Trypanosoma cruzi C4B63_104g78, Calreticulin [A0A2V2UP73]

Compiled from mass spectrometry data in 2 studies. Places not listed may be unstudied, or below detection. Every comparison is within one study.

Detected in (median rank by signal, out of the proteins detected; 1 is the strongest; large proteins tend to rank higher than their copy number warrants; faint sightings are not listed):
- cultured cells (Trypanosoma cruzi with Rattus norvegicus)  rank 10 of 3100 (1 study)
- cultured cells  rank 22 of 3200 (1 study)

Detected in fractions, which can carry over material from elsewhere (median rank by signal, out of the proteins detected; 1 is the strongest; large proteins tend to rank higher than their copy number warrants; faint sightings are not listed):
- cultured cells, soluble fraction  rank 20 of 2000 (1 study)

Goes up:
- amastigotes vs epimastigotes [Trypanosoma cruzi Sylvio X10 amastigotes purified from infected H9-C2 cardiomyocyte cultures vs Trypanosoma cruzi Sylvio X10 epimastigotes from axenic culture]: 1.7x (n=4)
- cell-derived trypomastigotes vs epimastigotes [Trypanosoma cruzi Sylvio X10 cell culture-derived trypomastigotes from infected H9-C2 cardiomyocyte cultures vs Trypanosoma cruzi Sylvio X10 epimastigotes from axenic culture]: 2.1x (n=4)

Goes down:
- metacyclic trypomastigotes vs epimastigotes [Trypanosoma cruzi Sylvio X10 metacyclic trypomastigotes purified from culture vs Trypanosoma cruzi Sylvio X10 epimastigotes from axenic culture]: 1.4x (n=4)